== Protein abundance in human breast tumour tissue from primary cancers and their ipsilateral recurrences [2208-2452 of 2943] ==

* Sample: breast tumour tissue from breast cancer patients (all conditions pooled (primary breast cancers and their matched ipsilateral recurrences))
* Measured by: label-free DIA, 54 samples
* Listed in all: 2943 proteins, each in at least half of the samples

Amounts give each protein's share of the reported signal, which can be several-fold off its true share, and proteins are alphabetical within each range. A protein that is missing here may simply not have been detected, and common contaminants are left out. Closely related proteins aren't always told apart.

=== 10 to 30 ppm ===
gene	accession	protein
AAK1	Q2M2I8	AP2-associated protein kinase 1
ABHD12	Q8N2K0	Lysophosphatidylserine lipase ABHD12
ABHD5	Q8WTS1	1-acylglycerol-3-phosphate O-acyltransferase ABHD5
ACOX1	Q15067	Peroxisomal acyl-coenzyme A oxidase 1
ACSF2	Q96CM8	Medium-chain acyl-CoA ligase ACSF2, mitochondrial
ALCAM	Q13740	CD166 antigen
AP1M1	Q9BXS5	AP-1 complex subunit mu-1
APOOL	Q6UXV4	MICOS complex subunit MIC27
ARHGEF7	Q14155	Rho guanine nucleotide exchange factor 7
ARSA	P15289	Arylsulfatase A
ATP5PF	P18859	ATP synthase peripheral stalk subunit F6, mitochondrial
ATP6V0A1	Q93050	V-type proton ATPase 116 kDa subunit a 1
AUP1	Q9Y679	Lipid droplet-regulating VLDL assembly factor AUP1
BAIAP2	Q9UQB8	BAR/IMD domain-containing adapter protein 2
CASP1	P29466	Caspase-1
CHKB	Q9Y259	Choline/ethanolamine kinase
CIAO2B	Q9Y3D0	Cytosolic iron-sulfur assembly component 2B
CISD1	Q9NZ45	CDGSH iron-sulfur domain-containing protein 1
CLPP	Q16740	ATP-dependent Clp protease proteolytic subunit, mitochondrial
CLSTN1	O94985	Calsyntenin-1
COG3	Q96JB2	Conserved oligomeric Golgi complex subunit 3
COL6A6	A6NMZ7	Collagen alpha-6(VI) chain
COQ8A	Q8NI60	Atypical kinase COQ8A, mitochondrial
CPN2	P22792	Carboxypeptidase N subunit 2
CPPED1	Q9BRF8	Serine/threonine-protein phosphatase CPPED1
CUL1	Q13616	Cullin-1
CUL5	Q93034	Cullin-5
CWF19L1	Q69YN2	CWF19-like protein 1
DCUN1D1	Q96GG9	DCN1-like protein 1
DDX46	Q7L014	Probable ATP-dependent RNA helicase DDX46
DDX47	Q9H0S4	Probable ATP-dependent RNA helicase DDX47
DDX60	Q8IY21	Probable ATP-dependent RNA helicase DDX60
DHRS7B	Q6IAN0	Dehydrogenase/reductase SDR family member 7B
DOCK2	Q92608	Dedicator of cytokinesis protein 2
DPP9	Q86TI2	Dipeptidyl peptidase 9
EDC4	Q6P2E9	Enhancer of mRNA-decapping protein 4
ELP3	Q9H9T3	Elongator complex protein 3
ENOPH1	Q9UHY7	Enolase-phosphatase E1
EXOSC9	Q06265	Exosome complex component RRP45
FBXO7	Q9Y3I1	F-box only protein 7
FMNL1	O95466	Formin-like protein 1
FTO	Q9C0B1	Alpha-ketoglutarate-dependent dioxygenase FTO
FTSJ3	Q8IY81	pre-rRNA 2'-O-ribose RNA methyltransferase FTSJ3
G3BP2	Q9UN86	Ras GTPase-activating protein-binding protein 2
GATM	P50440	Glycine amidinotransferase, mitochondrial
GCLM	P48507	Glutamate--cysteine ligase regulatory subunit
GHDC	Q8N2G8	GH3 domain-containing protein
GLT8D1	Q68CQ7	Glycosyltransferase 8 domain-containing protein 1
GOSR1	O95249	Golgi SNAP receptor complex member 1
GRIPAP1	Q4V328	GRIP1-associated protein 1
GRK2	P25098	Beta-adrenergic receptor kinase 1
HIP1	O00291	Huntingtin-interacting protein 1
HTRA2	O43464	Serine protease HTRA2, mitochondrial
HTT	P42858	Huntingtin
IFI30	P13284	Gamma-interferon-inducible lysosomal thiol reductase
IGHG4	P01861	Immunoglobulin heavy constant gamma 4
IGHV5-51	A0A0C4DH38	Immunoglobulin heavy variable 5-51
IGKV3D-7	A0A0C4DH55	Immunoglobulin kappa variable 3D-7
ITGA2	P17301	Integrin alpha-2
LARS2	Q15031	Leucine--tRNA ligase, mitochondrial
LLGL2	Q6P1M3	LLGL scribble cell polarity complex component 2
LPCAT2	Q7L5N7	Lysophosphatidylcholine acyltransferase 2
LRRFIP2	Q9Y608	Leucine-rich repeat flightless-interacting protein 2
LYPLAL1	Q5VWZ2	Lysophospholipase-like protein 1
MAOA	P21397	Amine oxidase [flavin-containing] A
MAPKAPK2	P49137	MAP kinase-activated protein kinase 2
MB	P02144	Myoglobin
MBOAT7	Q96N66	Membrane-bound acylglycerophosphatidylinositol O-acyltransferase MBOAT7
MLF2	Q15773	Myeloid leukemia factor 2
MMS19	Q96T76	MMS19 nucleotide excision repair protein homolog
MPI	P34949	Mannose-6-phosphate isomerase
MPP1	Q00013	55 kDa erythrocyte membrane protein
MRPL37	Q9BZE1	Large ribosomal subunit protein mL37
MRPS11	P82912	Small ribosomal subunit protein uS11m
MRPS2	Q9Y399	Small ribosomal subunit protein uS2m
MRPS23	Q9Y3D9	Small ribosomal subunit protein mS23
MTARC2	Q969Z3	Mitochondrial amidoxime reducing component 2
MVD	P53602	Diphosphomevalonate decarboxylase
MYO1G	B0I1T2	Unconventional myosin-Ig
NCF2	P19878	Neutrophil cytosol factor 2
NELFB	Q8WX92	Negative elongation factor B
NUDT16L1	Q9BRJ7	Tudor-interacting repair regulator protein
NUP88	Q99567	Nuclear pore complex protein Nup88
NXN	Q6DKJ4	Nucleoredoxin
P3H4	Q92791	Endoplasmic reticulum protein SC65
PACS1	Q6VY07	Phosphofurin acidic cluster sorting protein 1
PARP10	Q53GL7	Protein mono-ADP-ribosyltransferase PARP10
PCYT1A	P49585	Choline-phosphate cytidylyltransferase A
PDCD11	Q14690	Protein RRP5 homolog
PDGFRB	P09619	Platelet-derived growth factor receptor beta
PDHX	O00330	Pyruvate dehydrogenase protein X component, mitochondrial
PHPT1	Q9NRX4	14 kDa phosphohistidine phosphatase
PIGS	Q96S52	GPI-anchor transamidase component PIGS
PKP3	Q9Y446	Plakophilin-3
PLTP	P55058	Phospholipid transfer protein
POGLUT3	Q7Z4H8	Protein O-glucosyltransferase 3
PPAT	Q06203	Amidophosphoribosyltransferase
PPIF	P30405	Peptidyl-prolyl cis-trans isomerase F, mitochondrial
PPM1A	P35813	Protein phosphatase 1A
PPP2R5A	Q15172	Serine/threonine-protein phosphatase 2A 56 kDa regulatory subunit alpha isoform
PPP3CA	Q08209	Protein phosphatase 3 catalytic subunit alpha
PUS7	Q96PZ0	Pseudouridylate synthase 7 homolog
RAB31	Q13636	Ras-related protein Rab-31
RABGGTA	Q92696	Geranylgeranyl transferase type-2 subunit alpha
RBBP7	Q16576	Histone-binding protein RBBP7
RETREG3	Q86VR2	Reticulophagy regulator 3
RFC2	P35250	Replication factor C subunit 2
RHOT1	Q8IXI2	Mitochondrial Rho GTPase 1
RHOT2	Q8IXI1	Mitochondrial Rho GTPase 2
RNMT	O43148	mRNA cap guanine-N(7) methyltransferase
RPL14	P50914	Large ribosomal subunit protein eL14
RPTOR	Q8N122	Regulatory-associated protein of mTOR
RTN1	Q16799	Reticulon-1
RYR2	Q92736	Ryanodine receptor 2
SCAMP1	O15126	Secretory carrier-associated membrane protein 1
SEPTIN10	Q9P0V9	Septin-10
SIN3A	Q96ST3	Paired amphipathic helix protein Sin3a
SIPA1	Q96FS4	Signal-induced proliferation-associated protein 1
SLC25A20	O43772	Mitochondrial carnitine/acylcarnitine carrier protein
SLFN5	Q08AF3	Schlafen family member 5
SPINT1	O43278	Kunitz-type protease inhibitor 1
STRN	O43815	Striatin
SUCLG1	P53597	Succinate--CoA ligase [ADP/GDP-forming] subunit alpha, mitochondrial
SUPT16H	Q9Y5B9	FACT complex subunit SPT16
SUPV3L1	Q8IYB8	ATP-dependent RNA helicase SUPV3L1, mitochondrial
TBC1D24	Q9ULP9	TBC1 domain family member 24
TGFB1I1	O43294	Transforming growth factor beta-1-induced transcript 1 protein
TM9SF3	Q9HD45	Transmembrane 9 superfamily member 3
TMED1	Q13445	Transmembrane emp24 domain-containing protein 1
TMEM65	Q6PI78	Transmembrane protein 65
TPM2	P07951	Tropomyosin beta chain
TPMT	P51580	Thiopurine S-methyltransferase
TRIM47	Q96LD4	E3 ubiquitin-protein ligase TRIM47
UBA5	Q9GZZ9	Ubiquitin-like modifier-activating enzyme 5
UNC13D	Q70J99	Protein unc-13 homolog D
VPS51	Q9UID3	Vacuolar protein sorting-associated protein 51 homolog
WDR13	Q9H1Z4	WD repeat-containing protein 13
WDR36	Q8NI36	WD repeat-containing protein 36

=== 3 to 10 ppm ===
gene	protein id	description
AAAS	Q9NRG9	Aladin
ACAT2	Q9BWD1	Acetyl-CoA acetyltransferase, cytosolic
ACOT8	O14734	Acyl-coenzyme A thioesterase 8
AP3D1	O14617	AP-3 complex subunit delta-1
ARHGAP4	P98171	Rho GTPase-activating protein 4
ARMC8	Q8IUR7	Armadillo repeat-containing protein 8
BTF3L4	Q96K17	Transcription factor BTF3 homolog 4
C11orf54	Q9H0W9	Ester hydrolase C11orf54
CANT1	Q8WVQ1	Soluble calcium-activated nucleotidase 1
CARM1	Q86X55	Histone-arginine methyltransferase CARM1
CCDC80	Q76M96	Coiled-coil domain-containing protein 80
CCDC93	Q567U6	Coiled-coil domain-containing protein 93
CDC5L	Q99459	Cell division cycle 5-like protein
CHID1	Q9BWS9	Chitinase domain-containing protein 1
CLPTM1L	Q96KA5	Lipid scramblase CLPTM1L
CLUH	O75153	Clustered mitochondria protein homolog
COG1	Q8WTW3	Conserved oligomeric Golgi complex subunit 1
COG7	P83436	Conserved oligomeric Golgi complex subunit 7
CPSF3	Q9UKF6	Cleavage and polyadenylation specificity factor subunit 3
CSTF1	Q05048	Cleavage stimulation factor subunit 1
CYP27A1	Q02318	Sterol 26-hydroxylase, mitochondrial
DDX50	Q9BQ39	ATP-dependent RNA helicase DDX50
DFFA	O00273	DNA fragmentation factor subunit alpha
DNAJC9	Q8WXX5	DnaJ homolog subfamily C member 9
DPP4	P27487	Dipeptidyl peptidase 4
DTX3L	Q8TDB6	E3 ubiquitin-protein ligase DTX3L
EFEMP1	Q12805	EGF-containing fibulin-like extracellular matrix protein 1
EIF2B3	Q9NR50	Translation initiation factor eIF2B subunit gamma
ELF1	P32519	ETS-related transcription factor Elf-1
ELMO2	Q96JJ3	Engulfment and cell motility protein 2
ERBB2	P04626	Receptor tyrosine-protein kinase erbB-2
ETFDH	Q16134	Electron transfer flavoprotein-ubiquinone oxidoreductase, mitochondrial
FAR1	Q8WVX9	Fatty acyl-CoA reductase 1
FGL2	Q14314	Fibroleukin
FIP1L1	Q6UN15	Pre-mRNA 3'-end-processing factor FIP1
FKBP10	Q96AY3	Peptidyl-prolyl cis-trans isomerase FKBP10
FLYWCH2	Q96CP2	FLYWCH family member 2
GBE1	Q04446	1,4-alpha-glucan-branching enzyme
GFPT2	O94808	Glutamine--fructose-6-phosphate aminotransferase [isomerizing] 2
GSTZ1	O43708	Maleylacetoacetate isomerase
HOOK3	Q86VS8	Protein Hook homolog 3
HSPA12B	Q96MM6	Heat shock 70 kDa protein 12B
IDI1	Q13907	Isopentenyl-diphosphate Delta-isomerase 1
IFIT3	O14879	Interferon-induced protein with tetratricopeptide repeats 3
IGKV1-5	P01602	Immunoglobulin kappa variable 1-5
IGLV2-14	P01704	Immunoglobulin lambda variable 2-14
ITGA11	Q9UKX5	Integrin alpha-11
KDM1A	O60341	Lysine-specific histone demethylase 1A
KPNA3	O00505	Importin subunit alpha-4
LLGL1	Q15334	Lethal(2) giant larvae protein homolog 1
LRRFIP1	Q32MZ4	Leucine-rich repeat flightless-interacting protein 1
MAP2K4	P45985	Dual specificity mitogen-activated protein kinase kinase 4
MARK2	Q7KZI7	Serine/threonine-protein kinase MARK2
MDP1	Q86V88	Magnesium-dependent phosphatase 1
MICAL1	Q8TDZ2	[F-actin]-monooxygenase MICAL1
MRPS9	P82933	Small ribosomal subunit protein uS9m
MTOR	P42345	Serine/threonine-protein kinase mTOR
MYO1E	Q12965	Unconventional myosin-Ie
MYO9B	Q13459	Unconventional myosin-IXb
NCKAP1L	P55160	Nck-associated protein 1-like
NENF	Q9UMX5	Neudesin
NEU1	Q99519	Sialidase-1
NOTCH3	Q9UM47	Neurogenic locus notch homolog protein 3
NPEPL1	Q8NDH3	Probable aminopeptidase NPEPL1
NT5E	P21589	5'-nucleotidase
NUB1	Q9Y5A7	NEDD8 ultimate buster 1
NUDT19	A8MXV4	Acyl-coenzyme A diphosphatase NUDT19
NUP35	Q8NFH5	Nucleoporin NUP35
NUTF2	P61970	Nuclear transport factor 2
OSBPL1A	Q9BXW6	Oxysterol-binding protein-related protein 1
OSBPL2	Q9H1P3	Oxysterol-binding protein-related protein 2
PLGRKT	Q9HBL7	Plasminogen receptor (KT)
PLXDC2	Q6UX71	Plexin domain-containing protein 2
PPP1R12A	O14974	Protein phosphatase 1 regulatory subunit 12A
PROCR	Q9UNN8	Endothelial protein C receptor
PRXL2A	Q9BRX8	Peroxiredoxin-like 2A
PTBP3	O95758	Polypyrimidine tract-binding protein 3
PTPMT1	Q8WUK0	Phosphatidylglycerophosphatase and protein-tyrosine phosphatase 1
PTPN12	Q05209	Tyrosine-protein phosphatase non-receptor type 12
PYGM	P11217	Glycogen phosphorylase, muscle form
PYM1	Q9BRP8	Partner of Y14 and mago
RABEP2	Q9H5N1	Rab GTPase-binding effector protein 2
RAD23A	P54725	UV excision repair protein RAD23 homolog A
RALGAPB	Q86X10	Ral GTPase-activating protein subunit beta
RASAL3	Q86YV0	RAS protein activator like-3
REL	Q04864	Proto-oncogene c-Rel
RPL7L1	Q6DKI1	Ribosomal protein uL30-like
SH3BP1	Q9Y3L3	SH3 domain-binding protein 1
SH3PXD2B	A1X283	SH3 and PX domain-containing protein 2B
SHBG	P04278	Sex hormone-binding globulin
SHC1	P29353	SHC-transforming protein 1
SNCG	O76070	Gamma-synuclein
SNW1	Q13573	SNW domain-containing protein 1
SPATA20	Q8TB22	Spermatogenesis-associated protein 20
SPON1	Q9HCB6	Spondin-1
STK3	Q13188	Serine/threonine-protein kinase 3
TBK1	Q9UHD2	Serine/threonine-protein kinase TBK1
THOC1	Q96FV9	THO complex subunit 1
TMED7	Q9Y3B3	Transmembrane emp24 domain-containing protein 7
TPD52L1	Q16890	Tumor protein D53
TSEN34	Q9BSV6	tRNA-splicing endonuclease subunit Sen34
TYROBP	O43914	TYRO protein tyrosine kinase-binding protein
UAP1L1	Q3KQV9	UDP-N-acetylhexosamine pyrophosphorylase-like protein 1
UBE2A	P49459	Ubiquitin-conjugating enzyme E2 A
VAPB	O95292	Vesicle-associated membrane protein-associated protein B/C
YARS2	Q9Y2Z4	Tyrosine--tRNA ligase, mitochondrial
ZNF326	Q5BKZ1	DBIRD complex subunit ZNF326